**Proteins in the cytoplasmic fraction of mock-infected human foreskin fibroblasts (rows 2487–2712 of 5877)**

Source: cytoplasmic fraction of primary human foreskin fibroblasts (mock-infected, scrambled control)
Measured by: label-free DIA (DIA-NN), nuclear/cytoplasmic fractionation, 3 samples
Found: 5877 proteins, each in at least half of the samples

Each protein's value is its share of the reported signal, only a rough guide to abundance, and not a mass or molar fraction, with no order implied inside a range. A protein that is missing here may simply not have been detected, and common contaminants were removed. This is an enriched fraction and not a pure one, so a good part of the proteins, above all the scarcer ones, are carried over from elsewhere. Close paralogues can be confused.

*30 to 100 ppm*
AAMDC (Mth938 domain-containing protein) [Q9H7C9]  known location: cytoplasm
AARSD1 (Alanyl-tRNA editing protein Aarsd1) [Q9BTE6]  known location: cytoplasm
ABCB10 (ATP-binding cassette sub-family B member 10, mitochondrial) [Q9NRK6]  known location: mitochondrion
ABCD3 (ATP-binding cassette sub-family D member 3) [P28288]  known location: peroxisome
ACAD11 (Acyl-CoA dehydrogenase family member 11) [Q709F0]  known location: peroxisome and mitochondrion
ACOT8 (Acyl-coenzyme A thioesterase 8) [O14734]  known location: peroxisome
ACSF3 (Malonate--CoA ligase ACSF3, mitochondrial) [Q4G176]  known location: mitochondrion
ADISSP (Adipose-secreted signaling protein) [Q9GZN8]  known location: secreted
AKT1S1 (Proline-rich AKT1 substrate 1) [Q96B36]  known location: cytoplasm and cytosol
ARFGAP2 (ADP-ribosylation factor GTPase-activating protein 2) [Q8N6H7]  known location: cytoplasm and Golgi
ARHGAP12 (Rho GTPase-activating protein 12) [Q8IWW6]
ARHGEF10 (Rho guanine nucleotide exchange factor 10) [O15013]
ARL6IP1 (ADP-ribosylation factor-like protein 6-interacting protein 1) [Q15041]  known location: endomembrane system and endoplasmic reticulum
ASAP1 (Arf-GAP with SH3 domain, ANK repeat and PH domain-containing protein 1) [Q9ULH1]  known location: cytoplasm and membrane
ATG7 (Ubiquitin-like modifier-activating enzyme ATG7) [O95352]  known location: cytoplasm and preautophagosomal structure
ATP5IF1 (ATPase inhibitor, mitochondrial) [Q9UII2]  known location: mitochondrion
ATP5ME (ATP synthase F(0) complex subunit e, mitochondrial) [P56385]  known location: mitochondrion
ATP6V0A2 (V-type proton ATPase 116 kDa subunit a 2) [Q9Y487]  known location: cell membrane and endosome membrane
ATP6V1F (V-type proton ATPase subunit F) [Q16864]  known location: cytoplasmic vesicle and secretory vesicle
ATXN2 (Ataxin-2) [Q99700]  known location: cytoplasm
BOLA2 (BolA-like protein 2) [Q9H3K6]  known location: cytoplasm and nucleus
BPNT1 (3'(2'),5'-bisphosphate nucleotidase 1) [O95861]
CASP1 (Caspase-1) [P29466]  known location: cytoplasm and cell membrane
CBS (Cystathionine beta-synthase) [P35520]  known location: cytoplasm and nucleus
CCAR2 (Cell cycle and apoptosis regulator protein 2) [Q8N163]  known location: nucleus and cytoplasm
CCDC43 (Coiled-coil domain-containing protein 43) [Q96MW1]
CCS (Copper chaperone for superoxide dismutase) [O14618]  known location: cytoplasm
CDC42EP3 (Cdc42 effector protein 3) [Q9UKI2]  known location: endomembrane system and cytoplasm
CDK4 (Cyclin-dependent kinase 4) [P11802]  known location: cytoplasm and nucleus
CDK6 (Cyclin-dependent kinase 6) [Q00534]  known location: cytoplasm and nucleus
CEMIP2 (Cell surface hyaluronidase CEMIP2) [Q9UHN6]  known location: cell membrane
CHORDC1 (Cysteine and histidine-rich domain-containing protein 1) [Q9UHD1]
CHPF2 (Chondroitin sulfate glucuronyltransferase) [Q9P2E5]  known location: Golgi
CLPB (Mitochondrial disaggregase) [Q9H078]  known location: mitochondrion
CLPP (ATP-dependent Clp protease proteolytic subunit, mitochondrial) [Q16740]  known location: mitochondrion
CLPTM1L (Lipid scramblase CLPTM1L) [Q96KA5]  known location: endoplasmic reticulum
COG7 (Conserved oligomeric Golgi complex subunit 7) [P83436]  known location: Golgi
COL4A2 (Collagen alpha-2(IV) chain) [P08572]  known location: secreted and extracellular space
COPZ2 (Coatomer subunit zeta-2) [Q9P299]  known location: cytoplasm and endoplasmic reticulum
COX6B1 (Cytochrome c oxidase subunit 6B1) [P14854]  known location: mitochondrion
CPQ (Carboxypeptidase Q) [Q9Y646]  known location: endoplasmic reticulum and Golgi
CPT2 (Carnitine O-palmitoyltransferase 2, mitochondrial) [P23786]  known location: mitochondrion
CUL2 (Cullin-2) [Q13617]  known location: nucleus
DARS2 (Aspartate--tRNA ligase, mitochondrial) [Q6PI48]  known location: mitochondrion
DCAF6 (DDB1- and CUL4-associated factor 6) [Q58WW2]  known location: nucleus
DCLK1 (Serine/threonine-protein kinase DCLK1) [O15075]
DIABLO (Diablo IAP-binding mitochondrial protein) [Q9NR28]  known location: mitochondrion and cytoplasm
DLGAP4 (Disks large-associated protein 4) [Q9Y2H0]  known location: membrane
DNMBP (Dynamin-binding protein) [Q6XZF7]  known location: cytoplasm and Golgi
ELMOD2 (ELMO domain-containing protein 2) [Q8IZ81]
EPB41L1 (Band 4.1-like protein 1) [Q9H4G0]  known location: cytoplasm and cytoskeleton
ERGIC3 (Endoplasmic reticulum-Golgi intermediate compartment protein 3) [Q9Y282]  known location: endoplasmic reticulum and Golgi
EXOC1 (Exocyst complex component 1) [Q9NV70]  known location: midbody and midbody ring
EXOC3 (Exocyst complex component 3) [O60645]  known location: cytoplasm and perinuclear region
FADS2 (Acyl-CoA 6-desaturase) [O95864]  known location: endoplasmic reticulum
FASTKD2 (FAST kinase domain-containing protein 2, mitochondrial) [Q9NYY8]  known location: mitochondrion
FCGRT (IgG receptor FcRn large subunit p51) [P55899]  known location: cell membrane and endosome membrane
FDFT1 (Squalene synthase) [P37268]  known location: endoplasmic reticulum
FOCAD (Focadhesin) [Q5VW36]  known location: cell junction and focal adhesion
FOXK1 (Forkhead box protein K1) [P85037]  known location: nucleus and cytoplasm
FRMD6 (FERM domain-containing protein 6) [Q96NE9]  known location: cytoplasm and cell membrane
FSTL1 (Follistatin-related protein 1) [Q12841]  known location: secreted
GAR1 (H/ACA ribonucleoprotein complex subunit 1) [Q9NY12]  known location: nucleus and nucleolus
GEMIN5 (Gem-associated protein 5) [Q8TEQ6]  known location: nucleus and nucleoplasm
GLRX5 (Glutaredoxin-related protein 5, mitochondrial) [Q86SX6]  known location: mitochondrion
GLT8D1 (Glycosyltransferase 8 domain-containing protein 1) [Q68CQ7]  known location: membrane
GLUL (Glutamine synthetase) [P15104]  known location: cytoplasm and cytosol
GNL3L (Guanine nucleotide-binding protein-like 3-like protein) [Q9NVN8]  known location: nucleus and nucleolus
GOLGA2 (Golgin subfamily A member 2) [Q08379]  known location: Golgi and endoplasmic reticulum
GOLIM4 (Golgi integral membrane protein 4) [O00461]  known location: Golgi and endosome membrane
GPX7 (Glutathione peroxidase 7) [Q96SL4]  known location: secreted
GRWD1 (Glutamate-rich WD repeat-containing protein 1) [Q9BQ67]  known location: nucleus and nucleolus
GTPBP1 (GTP-binding protein 1) [O00178]  known location: cytoplasm
GUK1 (Guanylate kinase) [Q16774]  known location: photoreceptor inner segment and cytoplasm
HDAC5 (Histone deacetylase 5) [Q9UQL6]  known location: nucleus and cytoplasm
HDAC7 (Histone deacetylase 7) [Q8WUI4]  known location: nucleus and cytoplasm
HIP1 (Huntingtin-interacting protein 1) [O00291]  known location: cytoplasm and nucleus
HSPA4L (Heat shock 70 kDa protein 4L) [O95757]  known location: cytoplasm and nucleus
HSPB2 (Heat shock protein beta-2) [Q16082]  known location: cytoplasm and nucleus
IKBKG (NF-kappa-B essential modulator) [Q9Y6K9]  known location: cytoplasm and nucleus
IRF3 (Interferon regulatory factor 3) [Q14653]  known location: cytoplasm and nucleus
KIF13B (Kinesin-like protein KIF13B) [Q9NQT8]  known location: cytoplasm and cytoskeleton
LANCL2 (LanC-like protein 2) [Q9NS86]  known location: nucleus and cytoplasm
LARP1B/LARP1 (La-related protein 1B) [Q659C4]
LARP4 (La-related protein 4) [Q71RC2]  known location: cytoplasm and stress granule
LEMD2 (LEM domain-containing protein 2) [Q8NC56]  known location: nucleus and cytoplasm
LIN7C (Protein lin-7 homolog C) [Q9NUP9]  known location: cell membrane and basolateral cell membrane
LPCAT1 (Lysophosphatidylcholine acyltransferase 1) [Q8NF37]  known location: endoplasmic reticulum and Golgi
LRBA (Lipopolysaccharide-responsive and beige-like anchor protein) [P50851]  known location: cell membrane and endoplasmic reticulum
LSM3 (U6 snRNA-associated Sm-like protein LSm3) [P62310]  known location: nucleus
LUC7L/LUC7L2 (Putative RNA-binding protein Luc7-like 1) [Q9NQ29]
MAPK14 (Mitogen-activated protein kinase 14) [Q16539]  known location: cytoplasm and nucleus
MARCHF5 (E3 ubiquitin-protein ligase MARCHF5) [Q9NX47]  known location: mitochondrion and endoplasmic reticulum
MCM4 (DNA replication licensing factor MCM4) [P33991]  known location: nucleus and chromosome
MMP1 (Interstitial collagenase) [P03956]  known location: secreted and extracellular space
MRPL1 (Large ribosomal subunit protein uL1m) [Q9BYD6]  known location: mitochondrion
MRPL14 (Large ribosomal subunit protein uL14m) [Q6P1L8]  known location: mitochondrion
MRPL17 (Large ribosomal subunit protein bL17m) [Q9NRX2]  known location: mitochondrion
MRPL19 (Large ribosomal subunit protein bL19m) [P49406]  known location: mitochondrion
MRPL24 (Large ribosomal subunit protein uL24m) [Q96A35]  known location: mitochondrion
MRPL28 (Large ribosomal subunit protein bL28m) [Q13084]  known location: mitochondrion
MRPL3 (Large ribosomal subunit protein uL3m) [P09001]  known location: mitochondrion
MRPL4 (Large ribosomal subunit protein uL4m) [Q9BYD3]  known location: mitochondrion
MRPL43 (Large ribosomal subunit protein mL43) [Q8N983]  known location: mitochondrion
MRPL46 (Large ribosomal subunit protein mL46) [Q9H2W6]  known location: mitochondrion
MRPS28 (Small ribosomal subunit protein bS1m) [Q9Y2Q9]  known location: mitochondrion
MRPS31 (Small ribosomal subunit protein mS31) [Q92665]  known location: mitochondrion
MRRF (Ribosome-recycling factor, mitochondrial) [Q96E11]  known location: mitochondrion
MSH2 (DNA mismatch repair protein Msh2) [P43246]  known location: nucleus and chromosome
MTSS2 (Protein MTSS 2) [Q765P7]  known location: cytoplasm and cell projection
MTX1 (Metaxin-1) [Q13505]  known location: membrane and mitochondrion
MYD88 (Myeloid differentiation primary response protein MyD88) [Q99836]  known location: cytoplasm and nucleus
NAA16 (N-alpha-acetyltransferase 16, NatA auxiliary subunit) [Q6N069]
NAA25 (N-alpha-acetyltransferase 25, NatB auxiliary subunit) [Q14CX7]  known location: cytoplasm
NAGLU (Alpha-N-acetylglucosaminidase) [P54802]  known location: lysosome
NAPRT (Nicotinate phosphoribosyltransferase) [Q6XQN6]  known location: cytoplasm and cytosol
NARS2 (Asparaginyl-tRNA synthetase) [Q96I59]  known location: mitochondrion
NAXD (ATP-dependent (S)-NAD(P)H-hydrate dehydratase) [Q8IW45]  known location: mitochondrion
NDRG3 (Protein NDRG3) [Q9UGV2]
NDUFS4 (NADH dehydrogenase [ubiquinone] iron-sulfur protein 4, mitochondrial) [O43181]  known location: mitochondrion
NF1 (Neurofibromin) [P21359]  known location: nucleus and nucleolus
NFS1 (Cysteine desulfurase) [Q9Y697]  known location: mitochondrion and cytoplasm
NHERF1 (Na(+)/H(+) exchange regulatory cofactor NHE-RF1) [O14745]  known location: cytoplasm and apical cell membrane
NIPSNAP3A (Protein NipSnap homolog 3A) [Q9UFN0]  known location: cytoplasm and cytosol
NOB1 (RNA-binding protein NOB1) [Q9ULX3]  known location: nucleus
NOLC1 (Nucleolar and coiled-body phosphoprotein 1) [Q14978]  known location: nucleus and nucleolus
NT5C (5'(3')-deoxyribonucleotidase, cytosolic type) [Q8TCD5]  known location: cytoplasm
NT5DC2 (5'-nucleotidase domain-containing protein 2) [Q9H857]  known location: cytoplasm
NUDT9 (ADP-ribose pyrophosphatase, mitochondrial) [Q9BW91]  known location: mitochondrion
OAS3 (2'-5'-oligoadenylate synthase 3) [Q9Y6K5]  known location: cytoplasm and nucleus
OSBPL9 (Oxysterol-binding protein-related protein 9) [Q96SU4]  known location: late endosome membrane and Golgi
OVCA2 (Esterase OVCA2) [Q8WZ82]
PALS2 (Protein PALS2) [Q9NZW5]  known location: membrane
PAM16 (Mitochondrial import inner membrane translocase subunit TIM16) [Q9Y3D7]  known location: mitochondrion
PAWR (PRKC apoptosis WT1 regulator protein) [Q96IZ0]  known location: cytoplasm and nucleus
PC (Pyruvate carboxylase, mitochondrial) [P11498]  known location: mitochondrion
PDP1 ([Pyruvate dehydrogenase [acetyl-transferring]]-phosphatase 1, mitochondrial) [Q9P0J1]  known location: mitochondrion
PEX5 (Peroxisomal targeting signal 1 receptor) [P50542]  known location: cytoplasm and cytosol
PHYHD1 (Phytanoyl-CoA dioxygenase domain-containing protein 1) [Q5SRE7]
PIGU (GPI-anchor transamidase component PIGU) [Q9H490]  known location: endoplasmic reticulum
PIK3R4 (Phosphoinositide 3-kinase regulatory subunit 4) [Q99570]  known location: late endosome and cytoplasmic vesicle
PLPP3 (Phospholipid phosphatase 3) [O14495]  known location: cell membrane and basolateral cell membrane
POLR1C (DNA-directed RNA polymerases I and III subunit RPAC1) [O15160]  known location: nucleus and nucleolus
PPIF (Peptidyl-prolyl cis-trans isomerase F, mitochondrial) [P30405]  known location: mitochondrion
PPIL1 (Peptidyl-prolyl cis-trans isomerase-like 1) [Q9Y3C6]  known location: nucleus
PPIP5K2 (Inositol hexakisphosphate and diphosphoinositol-pentakisphosphate kinase 2) [O43314]  known location: cytoplasm and cytosol
PRKAG1 (5'-AMP-activated protein kinase subunit gamma-1) [P54619]
PRKRA (Interferon-inducible double-stranded RNA-dependent protein kinase activator A) [O75569]  known location: cytoplasm and perinuclear region
PRPF19 (Pre-mRNA-processing factor 19) [Q9UMS4]  known location: nucleus and nucleoplasm
PRPF3 (U4/U6 small nuclear ribonucleoprotein Prp3) [O43395]  known location: nucleus
PRPF40A (Pre-mRNA-processing factor 40 homolog A) [O75400]  known location: nucleus
PRPSAP2 (Phosphoribosyl pyrophosphate synthase-associated protein 2) [O60256]
PRTFDC1 (Phosphoribosyltransferase domain-containing protein 1) [Q9NRG1]
PSMB10 (Proteasome subunit beta type-10) [P40306]  known location: cytoplasm and nucleus
PTEN (Phosphatidylinositol 3,4,5-trisphosphate 3-phosphatase and dual-specificity protein phosphatase PTEN) [P60484]  known location: cytoplasm and nucleus
QRICH1 (Transcriptional regulator QRICH1) [Q2TAL8]  known location: nucleus and cytoplasm
RAB12 (Ras-related protein Rab-12) [Q6IQ22]  known location: recycling endosome membrane and lysosome
RAB3IL1 (Guanine nucleotide exchange factor for Rab-3A) [Q8TBN0]
RAB6D/RAB6C (Ras-related protein Rab-6D) [Q53S08]
RABEP2 (Rab GTPase-binding effector protein 2) [Q9H5N1]  known location: cytoplasm and early endosome
RABGGTA (Geranylgeranyl transferase type-2 subunit alpha) [Q92696]
RANBP3 (Ran-binding protein 3) [Q9H6Z4]  known location: cytoplasm and nucleus
RBPJ (Recombining binding protein suppressor of hairless) [Q06330]  known location: nucleus and cytoplasm
RDH14 (Retinol dehydrogenase 14) [Q9HBH5]
RNF123 (E3 ubiquitin-protein ligase RNF123) [Q5XPI4]  known location: cytoplasm
RRM1 (Ribonucleoside-diphosphate reductase large subunit) [P23921]  known location: cytoplasm
SARS2 (Serine--tRNA ligase, mitochondrial) [Q9NP81]  known location: mitochondrion
SCAMP1 (Secretory carrier-associated membrane protein 1) [O15126]  known location: Golgi and recycling endosome membrane
SF3B6 (Splicing factor 3B subunit 6) [Q9Y3B4]  known location: nucleus
SH2D4A (SH2 domain-containing protein 4A) [Q9H788]  known location: cytoplasm
SH3KBP1 (SH3 domain-containing kinase-binding protein 1) [Q96B97]  known location: cytoplasm and cytoskeleton
SIRPA (Tyrosine-protein phosphatase non-receptor type substrate 1) [P78324]  known location: membrane
SKIC3 (Superkiller complex protein 3) [Q6PGP7]  known location: cytoplasm and nucleus
SLC12A4 (Solute carrier family 12 member 4) [Q9UP95]  known location: cell membrane
SLC15A4 (Solute carrier family 15 member 4) [Q8N697]  known location: lysosome and endosome membrane
SLC16A2 (Monocarboxylate transporter 8) [P36021]  known location: cell membrane and apical cell membrane
SLC25A10 (Mitochondrial dicarboxylate carrier) [Q9UBX3]  known location: mitochondrion
SLC25A12 (Electrogenic aspartate/glutamate antiporter SLC25A12, mitochondrial) [O75746]  known location: mitochondrion
SLC25A4 (ADP/ATP translocase 1) [P12235]  known location: mitochondrion and membrane
SLC44A1 (Choline transporter-like protein 1) [Q8WWI5]  known location: cell membrane and mitochondrion
SLFN5 (Schlafen family member 5) [Q08AF3]
SMC2 (Structural maintenance of chromosomes protein 2) [O95347]  known location: nucleus and cytoplasm
SMC4 (Structural maintenance of chromosomes protein 4) [Q9NTJ3]  known location: nucleus and cytoplasm
SMC6 (Structural maintenance of chromosomes protein 6) [Q96SB8]  known location: nucleus and chromosome
SNF8 (Vacuolar-sorting protein SNF8) [Q96H20]  known location: cytoplasm and endosome membrane
SNX8 (Sorting nexin-8) [Q9Y5X2]  known location: early endosome membrane
SPIN1 (Spindlin-1) [Q9Y657]  known location: nucleus and nucleolus
STAM (Signal transducing adapter molecule 1) [Q92783]  known location: cytoplasm and early endosome membrane
STAT5A/STAT5B (Signal transducer and activator of transcription 5A) [P42229]  known location: cytoplasm and nucleus
STBD1 (Starch-binding domain-containing protein 1) [O95210]  known location: preautophagosomal structure membrane and endoplasmic reticulum
STK38 (Serine/threonine-protein kinase 38) [Q15208]  known location: nucleus and cytoplasm
STK39 (STE20/SPS1-related proline-alanine-rich protein kinase) [Q9UEW8]  known location: cytoplasm and nucleus
STX5 (Syntaxin-5) [Q13190]  known location: endoplasmic reticulum and Golgi
SURF1 (Surfeit locus protein 1) [Q15526]  known location: mitochondrion
SYDE1 (Rho GTPase-activating protein SYDE1) [Q6ZW31]
TAP1 (Antigen peptide transporter 1) [Q03518]  known location: endoplasmic reticulum
TAP2 (Antigen peptide transporter 2) [Q03519]  known location: endoplasmic reticulum
TBC1D4 (TBC1 domain family member 4) [O60343]  known location: cytoplasm
TBC1D5 (TBC1 domain family member 5) [Q92609]  known location: endosome membrane and cytoplasmic vesicle
TBCC (Tubulin-specific chaperone C) [Q15814]  known location: cytoplasm
TBRG4 (FAST kinase domain-containing protein 4) [Q969Z0]  known location: mitochondrion
TKFC (Triokinase/FMN cyclase) [Q3LXA3]
TMEM104 (Transmembrane protein 104) [Q8NE00]  known location: membrane
TMEM256 (Transmembrane protein 256) [Q8N2U0]  known location: membrane
TNS2 (Tensin-2) [Q63HR2]  known location: cell junction and focal adhesion
TOR4A (Torsin-4A) [Q9NXH8]  known location: membrane
TRIP10 (Cdc42-interacting protein 4) [Q15642]  known location: cytoplasm and cytoskeleton
TRNT1 (CCA tRNA nucleotidyltransferase 1, mitochondrial) [Q96Q11]  known location: mitochondrion and cytoplasm
TSSC4 (U5 small nuclear ribonucleoprotein TSSC4) [Q9Y5U2]  known location: nucleus and cytoplasm
TTC38 (Tetratricopeptide repeat protein 38) [Q5R3I4]
TYMP (Thymidine phosphorylase) [P19971]
UBE2L6 (Ubiquitin/ISG15-conjugating enzyme E2 L6) [O14933]
UBL3 (Ubiquitin-like protein 3) [O95164]  known location: cell membrane
UBTF (Nucleolar transcription factor 1) [P17480]  known location: nucleus and nucleolus
UHRF1 (E3 ubiquitin-protein ligase UHRF1) [Q96T88]  known location: nucleus
USP15 (Ubiquitin carboxyl-terminal hydrolase 15) [Q9Y4E8]  known location: cytoplasm and nucleus
VAC14 (Protein VAC14 homolog) [Q08AM6]  known location: endosome membrane and microsome membrane
VPS45 (Vacuolar protein sorting-associated protein 45) [Q9NRW7]  known location: Golgi and endosome membrane
VRK2 (Serine/threonine-protein kinase VRK2) [Q86Y07]  known location: cytoplasm and endoplasmic reticulum
VWA8 (von Willebrand factor A domain-containing protein 8) [A3KMH1]  known location: mitochondrion and peroxisome
WDR81 (WD repeat-containing protein 81) [Q562E7]  known location: early endosome membrane and late endosome membrane
WDR82 (WD repeat-containing protein 82) [Q6UXN9]  known location: nucleus and chromosome
WDR91 (WD repeat-containing protein 91) [A4D1P6]  known location: early endosome membrane and late endosome membrane
WNK1 (Serine/threonine-protein kinase WNK1) [Q9H4A3]  known location: cytoplasm and nucleus
YARS2 (Tyrosine--tRNA ligase, mitochondrial) [Q9Y2Z4]  known location: mitochondrion
ZFPL1 (Zinc finger protein-like 1) [O95159]  known location: Golgi